**Leaf proteome of uninfested wild African rice Oryza barthii (1 to 251 of 503)**

Oryza barthii is a wild African rice species and the progenitor of cultivated African rice. Leaves were collected from greenhouse-grown plants at the vegetative stage that were kept free of the leaf mite Schizotetranychus oryzae. They serve as controls in a study where this species proved highly susceptible to the mite. Proteins were measured by label-free data-independent mass spectrometry and identified against the cultivated rice (O. sativa japonica) reference proteome.

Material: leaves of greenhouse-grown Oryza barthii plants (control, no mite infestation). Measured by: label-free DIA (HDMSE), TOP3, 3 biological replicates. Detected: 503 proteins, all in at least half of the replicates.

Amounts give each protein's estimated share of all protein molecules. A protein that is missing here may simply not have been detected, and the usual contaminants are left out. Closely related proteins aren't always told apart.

rbcL – Ribulose bisphosphate carboxylase large chain: 4.6%
RBCS1 – Ribulose bisphosphate carboxylase small subunit, chloroplastic 2: 3.3%
RCA – Ribulose bisphosphate carboxylase/oxygenase activase, chloroplastic: 2.6%
Os01g0899425 – Os01g0899425 protein: 2.1%
Os01g0501800 – Os01g0501800 protein: 2.1%
atpB – ATP synthase subunit beta, chloroplastic: 2.1%
Os01g0639900 – Carbonic anhydrase: 1.9%
Os07g0544800 – Oxygen-evolving enhancer protein 3, chloroplastic: 1.6%
ADI1 – Ferredoxin-1, chloroplastic: 1.5%
Os04g0459500 – Glyceraldehyde-3-phosphate dehydrogenase: 1.4%
Os07g0141400 – Os07g0141400 protein: 1.4%
Os08g0560900 – Chloroplast photosystem I reaction center subunit II-like protein: 1.2%
Os06g0133800 – Os06g0133800 protein: 1.1%
ALDP – Fructose-bisphosphate aldolase, chloroplastic: 1.1%
OJ1528D07.7 – Glyceraldehyde-3-phosphate dehydrogenase: 1%
BAS1 – 2-Cys peroxiredoxin BAS1, chloroplastic: 0.95%
Os02g0197600 – Chlorophyll a-b binding protein, chloroplastic: 0.95%
LOC_Os11g13890 – Chlorophyll a-b binding protein, chloroplastic: 0.92%
Os02g0121300 – Peptidyl-prolyl cis-trans isomerase: 0.91%
CAB1R – Chlorophyll a-b binding protein 1, chloroplastic: 0.88%
Os05g0496200 – Phosphoglycerate kinase: 0.87%
GLN2 – Glutamine synthetase, chloroplastic: 0.86%
Os02g0595700 – Elongation factor Tu: 0.83%
petC – Cytochrome b6-f complex iron-sulfur subunit, chloroplastic: 0.78%
atpA – ATP synthase subunit alpha, chloroplastic: 0.77%
Os02g0698000 – Phosphoribulokinase: 0.68%
GER5 – Germin-like protein 8-14: 0.62%
REFA1 – Elongation factor 1-alpha: 0.6%
SUS1 – Sucrose synthase 1: 0.6%
Os04g0457000 – Chlorophyll a-b binding protein, chloroplastic: 0.59%
Os02g0634500 – ATP-dependent Clp protease proteolytic subunit: 0.57%
APX1 – L-ascorbate peroxidase 1, cytosolic: 0.56%
Os04g0234600 – Os04g0234600 protein: 0.55%
GAPC1 – Glyceraldehyde-3-phosphate dehydrogenase 1, cytosolic: 0.55%
SODCP – Superoxide dismutase [Cu-Zn], chloroplastic: 0.54%
Os07g0176900 – Os07g0176900 protein: 0.53%
TPI – Triosephosphate isomerase, cytosolic: 0.51%
Os10g0478200 – Malate dehydrogenase, cytoplasmic: 0.5%
PRXIIE-2 – Peroxiredoxin-2E-2, chloroplastic: 0.5%
RCABP89 – Chlorophyll a-b binding protein, chloroplastic: 0.5%
GAPC2 – Glyceraldehyde-3-phosphate dehydrogenase 2, cytosolic: 0.5%
CATC – Catalase isozyme C: 0.48%
LOC_Os03g52840 – Serine hydroxymethyltransferase: 0.48%
Os04g0623800 – Aminomethyltransferase: 0.48%
GDCSH – Glycine cleavage system H protein, mitochondrial: 0.47%
LFNR1 – Ferredoxin--NADP reductase, leaf isozyme 1, chloroplastic: 0.47%
LOC_Os03g56280 – Malate dehydrogenase: 0.46%
Os02g0625500 – Os02g0625500 protein: 0.46%
Os05g0103200 – Peptidyl-prolyl cis-trans isomerase: 0.45%
Os08g0502700 – Os08g0502700 protein: 0.43%
Os01g0978100 – Cysteine synthase: 0.43%
Os07g0562700 – Chlorophyll a-b binding protein, chloroplastic: 0.42%
RCABP69 – Chlorophyll a-b binding protein, chloroplastic: 0.4%
LOC_Os11g42500 – Dirigent protein: 0.4%
Act – Actin: 0.4%
Os07g0148900 – Os07g0148900 protein: 0.4%
Os09g0535000 – Os09g0535000 protein: 0.4%
Os06g0668200 – Phosphoglycerate kinase: 0.4%
Os11g0455500 – Adenosylhomocysteinase: 0.4%
ENO1 – Enolase: 0.38%
SAM2 – S-adenosylmethionine synthase 2: 0.38%
DHAR1 – Probable glutathione S-transferase DHAR1, cytosolic: 0.37%
atpE – ATP synthase epsilon chain, chloroplastic: 0.37%
Os07g0577600 – Chlorophyll a-b binding protein, chloroplastic: 0.36%
LOC_Os03g17070 – ATP synthase B chain, chloroplast, putative, expressed: 0.34%
TUBA – Tubulin alpha-2 chain: 0.33%
Os06g0608700 – Fructose-bisphosphate aldolase: 0.33%
SAM1 – S-adenosylmethionine synthase 1: 0.32%
prx65 – Peroxidase: 0.32%
Os07g0108300 – Os07g0108300 protein: 0.32%
GLO1 – Glycolate oxidase 1: 0.32%
psaC – Photosystem I iron-sulfur center: 0.31%
GLYI-11 – Lactoylglutathione lyase: 0.31%
Os03g0267300 – Fructose-1,6-bisphosphatase, chloroplastic: 0.31%
RPE – Ribulose-phosphate 3-epimerase, chloroplastic: 0.3%
UXS-3 – Os03g0278000 protein: 0.3%
CATA – Catalase isozyme A: 0.3%
LOC_Os12g14070 – 70 kDa heat shock protein: 0.3%
Os08g0435900 – Chlorophyll a-b binding protein, chloroplastic: 0.3%
LOC_Os12g23180 – Os12g0420200 protein: 0.3%
UGP – UTP--glucose-1-phosphate uridylyltransferase: 0.29%
FRK2 – Fructokinase-2: 0.29%
RACK1A – Small ribosomal subunit protein RACK1z: 0.28%
Os06g0114000 – Os06g0114000 protein: 0.28%
UAM1 – UDP-arabinopyranose mutase 1: 0.28%
PETE – Plastocyanin, chloroplastic: 0.28%
COMT – Flavone 3'-O-methyltransferase 1: 0.28%
Os08g0242700 – ACT domain-containing protein DS12, chloroplastic: 0.28%
Os09g0565200 – Os09g0565200 protein: 0.28%
LOC_Os10g41410 – Nucleoside diphosphate kinase: 0.27%
GLU – Ferredoxin-dependent glutamate synthase, chloroplastic: 0.27%
LOC_Os12g17910 – 60 kDa chaperonin alpha subunit: 0.27%
Os02g0103800 – Ferredoxin--NADP reductase, chloroplastic: 0.27%
GF14C – 14-3-3-like protein GF14-C: 0.26%
Os07g0513000 – Os07g0513000 protein: 0.26%
LOC_Os12g08770 – Os12g0189400 protein: 0.26%
FBA3 – Fructose-bisphosphate aldolase 3, cytoplasmic: 0.26%
Os06g0196300 – Peroxiredoxin Q, chloroplastic: 0.26%
Os04g0490800 – OSJNBa0076N16.12 protein: 0.26%
Os06g0611900 – Os06g0611900 protein: 0.25%
NDKR – Nucleoside diphosphate kinase 1: 0.25%
Os01g0962700 – Peroxidase: 0.25%
psbE – Cytochrome b559 subunit alpha: 0.25%
Os01g0813400 – ADP-ribosylation factor 1: 0.25%
APX2 – L-ascorbate peroxidase 2, cytosolic: 0.25%
PSAH – Photosystem I reaction center subunit VI, chloroplastic: 0.25%
LOC_Os03g52690 – CBS domain containing protein, expressed: 0.25%
Os12g0624000 – 5-methyltetrahydropteroyltriglutamate--homocysteine methyltransferase 2: 0.24%
PAL – Phenylalanine ammonia-lyase: 0.24%
LOC_Os03g56670 – Os03g0778100 protein: 0.24%
SODCC1 – Superoxide dismutase [Cu-Zn] 1: 0.23%
prx16 – Peroxidase: 0.23%
LOC_Os11g42550 – Dirigent protein: 0.23%
Os05g0574400 – Malate dehydrogenase: 0.23%
P0047B08.9 – Malate dehydrogenase: 0.23%
TRXM – Thioredoxin M5, chloroplastic: 0.22%
GF14F – 14-3-3-like protein GF14-F: 0.22%
LOC_Os12g38170 – Os12g0569500 protein: 0.22%
Os01g0784800 – Os01g0784800 protein: 0.22%
ACT1 – Actin-1: 0.22%
FBA1 – Fructose-bisphosphate aldolase 1, cytoplasmic: 0.22%
dip3 – DIP3: 0.21%
Os07g0662500 – Elongation factor 1-beta: 0.21%
Os12g0623900 – 5-methyltetrahydropteroyltriglutamate--homocysteine methyltransferase 1: 0.21%
Os02g0169300 – Phosphoglycerate kinase: 0.21%
Os12g0124000 – Os12g0124000 protein: 0.21%
APX8 – Probable L-ascorbate peroxidase 8, chloroplastic: 0.21%
TCTP – Translationally-controlled tumor protein homolog: 0.2%
LOC_Os03g08440 – 40S ribosomal protein SA: 0.2%
Os02g0519900 – Elongation factor 2: 0.2%
R40G2 – Ricin B-like lectin R40G2: 0.19%
Os09g0537700 – Drought-induced S-like ribonuclease: 0.19%
Os04g0650000 – Oryzain alpha chain: 0.19%
Os06g0196900 – Chaperonin: 0.18%
GLO5 – Glycolate oxidase 5: 0.18%
FTSH2 – ATP-dependent zinc metalloprotease FTSH 2, chloroplastic: 0.18%
Os05g0155100 – Cytoplasmic ribosomal protein L18: 0.18%
R40C1 – Ricin B-like lectin R40C1: 0.17%
60SP0 – Large ribosomal subunit protein uL10: 0.17%
Os11g0455800 – Serine hydroxymethyltransferase: 0.17%
Os01g0720500 – Chlorophyll a-b binding protein, chloroplastic: 0.17%
FRK1 – Fructokinase-1: 0.17%
Os03g0315800 – Os03g0315800 protein: 0.16%
TUBB5 – Tubulin beta-5 chain: 0.16%
Os02g0797500 – Aspartate aminotransferase: 0.16%
LOC_Os03g04220 – Glutathione S-transferase, N-terminal domain containing protein, expressed: 0.16%
GME-1 – GDP-mannose 3,5-epimerase 1: 0.16%
Os02g0285300 – Os02g0285300 protein: 0.15%
petA – Cytochrome f: 0.15%
psbA – Photosystem II protein D1: 0.15%
Os06g0486800 – Formate dehydrogenase 1, mitochondrial: 0.15%
Os07g0180900 – Os07g0180900 protein: 0.15%
Os01g0233000 – Salt stress root protein RS1: 0.15%
LOC_Os11g47760 – DnaK-type molecular chaperone hsp70-rice: 0.15%
SALT – Salt stress-induced protein: 0.15%
Os06g0152100 – Profilin LP04: 0.14%
Os08g0557100 – Os08g0557100 protein: 0.14%
Os12g0207500 – ATP synthase subunit beta: 0.14%
VDAC2 – Mitochondrial outer membrane protein porin 2: 0.14%
TUBB1 – Tubulin beta-1 chain: 0.14%
Aldh2b – Aldehyde dehydrogenase ALDH2b: 0.14%
HSP81-2 – Heat shock protein 81-2: 0.14%
RPS27AA – Ubiquitin-ribosomal protein eS31z fusion protein: 0.14%
Os02g0750100 – Os02g0750100 protein: 0.14%
Os08g0379400 – Os08g0379400 protein: 0.14%
RCS1 – Cysteine synthase: 0.14%
Os01g0502700 – Histone H2A: 0.14%
Os05g0573700 – Ketol-acid reductoisomerase, chloroplastic: 0.14%
CSP2 – Cold shock domain protein 2: 0.14%
SUS2 – Sucrose synthase 2: 0.14%
LOC_Os03g21560 – Os03g0333400 protein: 0.14%
Os02g0101500 – Os02g0101500 protein: 0.14%
CHLI – Magnesium-chelatase subunit ChlI, chloroplastic: 0.14%
LOC_Os12g43600 – Glycine-rich RNA-binding protein GRP1A, putative, expressed: 0.13%
PRXIIC – Peroxiredoxin-2C: 0.13%
G6PGH1 – 6-phosphogluconate dehydrogenase, decarboxylating 1: 0.13%
LOC_Os03g36750 – HAD-superfamily hydrolase, subfamily IA, variant 3 containing protein, expressed: 0.13%
Os02g0768600 – Os02g0768600 protein: 0.13%
LOC_Os12g36640 – Fiber protein Fb19, putative, expressed: 0.13%
LOC_Os03g50480 – Os03g0712700 protein: 0.13%
Os08g0504500 – Os08g0504500 protein: 0.13%
Os05g0291700 – Os05g0291700 protein: 0.13%
Os07g0570700 – Ribosome-recycling factor, chloroplastic: 0.13%
LOC_Os12g38000 – 60S ribosomal protein L2: 0.13%
RPS8 – Small ribosomal subunit protein eS8: 0.13%
Os01g0357100 – Os01g0357100 protein: 0.13%
LOC_Os03g46770 – Glycine-rich RNA binding protein: 0.12%
ROMT-15 – Tricin synthase 1: 0.12%
Os07g0614500 – Elongation factor 1-delta 1: 0.12%
SDH1 – Succinate dehydrogenase [ubiquinone] flavoprotein subunit, mitochondrial: 0.12%
AP25 – Aspartyl protease 25: 0.12%
Os01g0926300 – Os01g0926300 protein: 0.12%
Os01g0817700 – Os01g0817700 protein: 0.12%
Os04g0456700 – OSJNBa0006M15.20 protein: 0.12%
prx29 – Peroxidase: 0.12%
24K23.14 – DUF26-like protein: 0.12%
PSBS1 – Photosystem II 22 kDa protein 1, chloroplastic: 0.12%
PDX11 – Probable pyridoxal 5'-phosphate synthase subunit PDX1.1: 0.12%
CHI – Chalcone--flavanone isomerase: 0.12%
Os02g0794700 – Leucine aminopeptidase 2, chloroplastic: 0.12%
LOC_Os03g58050 – 40S ribosomal protein S18, putative, expressed: 0.11%
psbC – Photosystem II CP43 reaction center protein: 0.11%
LOC_Os11g13750 – Expressed protein: 0.11%
prx27 – Peroxidase: 0.11%
LOC_Os03g27260 – 40S ribosomal protein S6: 0.11%
LOC_Os03g14450 – Enolase 2, putative, expressed: 0.11%
TUBA1 – Tubulin alpha-1 chain: 0.11%
LOC_Os03g04240 – Glutathione S-transferase GSTF15: 0.11%
Os01g0964133 – Os01g0964133 protein: 0.11%
POX22.3 – Peroxidase 22.3: 0.11%
GSA – Glutamate-1-semialdehyde 2,1-aminomutase, chloroplastic: 0.11%
LOC_Os03g59310 – 40S ribosomal protein S2, putative, expressed: 0.11%
RAN2 – GTP-binding nuclear protein Ran-2: 0.1%
Os08g0114300 – Os08g0114300 protein: 0.1%
PPDK1 – Pyruvate, phosphate dikinase 1, chloroplastic: 0.1%
Os04g0613600 – Os04g0613600 protein: 0.1%
Os05g0303000 – Os05g0303000 protein: 0.1%
Os01g0505400 – 2-hydroxyacyl-CoA lyase: 0.1%
Os01g0654500 – Isocitrate dehydrogenase: 0.099%
LOC_Os03g02780 – Histone H4: 0.097%
Os06g0701100 – Os06g0701100 protein: 0.097%
RPS4 – Small ribosomal subunit protein eS4: 0.097%
Os05g0508500 – Thioredoxin: 0.096%
LOC_Os03g34040 – Os03g0452300 protein: 0.095%
Os08g0440800 – Glyceraldehyde-3-phosphate dehydrogenase: 0.095%
Os09g0438700 – Chaperonin: 0.093%
LOC_Os10g32348 – Os10g0461100 protein: 0.093%
TUBB4 – Tubulin beta-4 chain: 0.092%
OSJNBa0049B20.25 – Os01g0249200 protein: 0.091%
SODCC2 – Superoxide dismutase [Cu-Zn] 2: 0.091%
Os12g0548300 – Nucleoside diphosphate kinase: 0.091%
Os04g0538100 – Os04g0538100 protein: 0.091%
Os07g0609000 – Os07g0609000 protein: 0.09%
LOC_Os03g21940 – Ribosomal protein L19: 0.09%
LOC_Os03g04590 – 60S ribosomal protein L17: 0.09%
Os01g0711400 – Os01g0711400 protein: 0.089%
UGD4 – UDP-glucose 6-dehydrogenase 4: 0.089%
IPP – Soluble inorganic pyrophosphatase: 0.089%
Os08g0366000 – Os08g0366000 protein: 0.089%
Os08g0266300 – Os08g0266300 protein: 0.088%
Os02g0328300 – Os02g0328300 protein: 0.088%
HEMC – Porphobilinogen deaminase, chloroplastic: 0.087%
psbB – Photosystem II CP47 reaction center protein: 0.087%
CFBP1 – Fructose-1,6-bisphosphatase, cytosolic: 0.086%
Os04g0658300 – OSJNBa0011F23.7 protein: 0.086%
Os06g0115500 – 60S ribosomal protein L13: 0.086%
Os08g0562100 – Os08g0562100 protein: 0.086%
SG12 – Large ribosomal subunit protein uL16y: 0.086%
Os07g0597000 – Eukaryotic translation initiation factor 5A: 0.085%
Os01g0238500 – Branched-chain amino acid aminotransferase-like: 0.085%
UGD3 – UDP-glucose 6-dehydrogenase 3: 0.084%

The list is dominated by photosynthetic proteins such as Rubisco, Rubisco activase, carbonic anhydrase and chlorophyll a-b binding proteins, as expected for green leaf tissue. Because identifications rely on O. sativa sequences, protein names refer to cultivated rice genes, and peptides that differ between the two species may be missed.